# Rap guanine nucleotide exchange factor 3 (RAPGEF3), Homo sapiens [O95398]

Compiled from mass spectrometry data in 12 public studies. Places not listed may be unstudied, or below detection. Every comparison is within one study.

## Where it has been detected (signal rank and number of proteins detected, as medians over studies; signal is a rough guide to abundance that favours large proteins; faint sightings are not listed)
HPAC cells: no. 1900 of 6100 (1 study)
kidney tubules: no. 2800 of 5000 (1 study)
kidney: no. 3800 of 6400 (1 study)
kidney cortex: no. 3700 of 6200 (1 study)
prefrontal cortex: no. 5800 of 8500 (1 study)

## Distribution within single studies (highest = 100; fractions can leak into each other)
HPAC cells 100, SW1990 cells 1

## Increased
extracellular vesicles isolated from human amniotic fluid | term vs second trimester gestation | 17× (n=6)

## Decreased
brain microvessels isolated from post-mortem human cortex | development group (neonates and infants) vs children and adults | 3.2× (n=10)
human high-grade serous ovarian cancer cells | MEK inhibitor (72 h) vs DMSO | 2× (n=3)
human SKOV3-IP1 ovarian cancer cells | 500 nM decitabine vs untreated | quantified only in control (n=3)
tissue-engineered human veins | reconditioning with whole blood vs decellularized | 1.3× (n=15)

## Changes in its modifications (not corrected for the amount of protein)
S864 phosphorylation (O95398): human pancreatic islets from an organ donor | GLP-1 (100 nM) vs buffer with 10 mM glucose | 2.4× higher (n=4)
S864 phosphorylation (O95398): human RPE-1 retinal pigment epithelial cells | DYRK1A(WT)-SFB overexpression vs parental | 2.3× higher (n=4)